== Sepsis-related changes in kidney organic acids of mice gavaged with 12C-serine (negative-ion LC-MS) ==

Mice had cecal ligation and puncture (CLP), which induces polymicrobial sepsis, or sham surgery. Both groups received unlabelled serine by gavage at 6 and 18 hours, and kidneys were harvested at 24 hours after PBS perfusion.

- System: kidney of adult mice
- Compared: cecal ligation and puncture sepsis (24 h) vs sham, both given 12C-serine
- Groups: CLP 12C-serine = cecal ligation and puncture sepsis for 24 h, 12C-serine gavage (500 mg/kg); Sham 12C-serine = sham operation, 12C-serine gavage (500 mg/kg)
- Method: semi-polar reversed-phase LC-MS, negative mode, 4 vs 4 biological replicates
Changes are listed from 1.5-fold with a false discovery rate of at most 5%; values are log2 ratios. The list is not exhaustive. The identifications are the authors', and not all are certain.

Of 64 compounds compared, 3 were higher and 4 lower in “CLP 12C-serine” than in “Sham 12C-serine”.

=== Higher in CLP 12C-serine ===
4-Phenolsulfonic acid: +4.8, 4/4 agree, q=0.0003; Itaconic acid: +3.0, 4/4 agree, q=0.0003; Uridine: +0.9, 4/4 agree, q=0.04.

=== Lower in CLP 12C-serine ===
Lactic acid: -1.3, 4/4 agree, q=0.002; 2-Oxoglutaric acid: -1.2, 4/4 agree, q=0.004; Pyruvic acid: -1.0, 4/4 agree, q=0.004; Pentose: -0.8, 4/4 agree, q=0.02.

Itaconic acid, an antimicrobial metabolite produced by activated immune cells, rises in the septic kidney. Lactate, pyruvate and 2-oxoglutarate are lower, consistent with a shift in glycolytic and TCA-cycle metabolism; pool sizes alone do not show flux.